**Nek7 (Serine/threonine-protein kinase Nek7), Rattus norvegicus**

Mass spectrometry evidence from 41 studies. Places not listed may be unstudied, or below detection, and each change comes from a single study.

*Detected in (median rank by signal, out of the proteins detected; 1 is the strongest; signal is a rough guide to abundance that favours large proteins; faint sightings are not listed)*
- trigeminal ganglion | rank 1100 of 4800 (1 study)
- NR8383 cells | rank 1900 of 6000 (1 study)
- brain | rank 1800 of 5500 (2 studies, 1800 to 1900)
- muscle | rank 970 of 1400 (1 study)
- PC12 cells | rank 1700 of 3900 (1 study)
- right atrium | rank 2000 of 5700 (1 study)
- right ventricle | rank 2000 of 5300 (1 study)
- bone marrow mesenchymal stromal cells | rank 2400 of 7300 (1 study)
- cerebral cortex | rank 1800 of 3900 (1 study)
- heart | rank 1900 of 4500 (6 studies, 1500 to 2600)
- heart left ventricle | rank 1800 of 3400 (3 studies, 1700 to 2100)
- left ventricle | rank 2200 of 5400 (1 study)
- prostate | rank 1900 of 3900 (1 study)
- left atrium | rank 2400 of 5600 (1 study)
- kidney | rank 2800 of 7300 (3 studies, 1700 to 4300)
- spleen | rank 1700 of 2600 (1 study)
- kidney tubules | rank 2700 of 5900 (1 study)
- cerebellar white matter | rank 2600 of 4900 (1 study)
- neurointermediate lobe of pituitary | rank 3300 of 7400 (2 studies, 2000 to 4500)
- spinal cord | rank 2900 of 5500 (4 studies, 1500 to 4100)
- cardiomyocytes | rank 2900 of 5500 (1 study)
- cultured neuronal cells | rank 3100 of 6300 (1 study)
- liver | rank 3100 of 5900 (2 studies, 2600 to 3600)
- glomerulus | rank 3200 of 6200 (1 study)
- hippocampus | rank 3400 of 5600 (5 studies, 2200 to 3800)
- INS-1E cells | rank 4600 of 10000 (1 study)
- frontal cortex | rank 3800 of 5800 (2 studies, 3300 to 4200)
- primitive heart tube | rank 4300 of 7100 (1 study)
- heart primordium | rank 4900 of 7200 (1 study)

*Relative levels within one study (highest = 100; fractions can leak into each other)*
- tumor cell spheroids 100, microvascular fragment spheroids 40, angiotumoroids 38
- fractions of INS-1E cells: cytoplasm 100, whole 30, nucleus 6, membranes 4

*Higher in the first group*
- membrane-enriched fraction of rat L6 myoblast cell line differentiated into myotubes | 3 days of differentiation vs undifferentiated myoblasts | 1.3× (n=3)
- membrane-enriched fraction of rat L6 myoblast cell line differentiated into myotubes | 7-day myotubes vs undifferentiated myoblasts | 1.7× (n=3)

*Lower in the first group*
- angiotumoroids of primary rat breast tumor cells co-cultured with adipose-derived microvascular fragments in low-attachment culture vs spheroids of primary rat breast tumor cells grown in low-attachment culture | angiotumoroid (tumor cells plus microvascular fragments) vs tumor cell spheroid | 2.6× (n=4)

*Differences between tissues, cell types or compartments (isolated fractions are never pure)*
- Rattus norvegicus INS-1E cells | cytoplasm vs total lysate | 2.5× higher (n=3)
- Rattus norvegicus INS-1E cells | membrane fraction vs total lysate | 9.9× lower (n=3)
- Rattus norvegicus INS-1E cells | nucleus vs total lysate | 5.1× lower (n=3)
- Rattus norvegicus | skeletal muscle vs liver, both fresh frozen | 3.2× higher (n=4)
- Rattus norvegicus | skeletal muscle vs heart | 2.5× higher (n=8, technical repeats)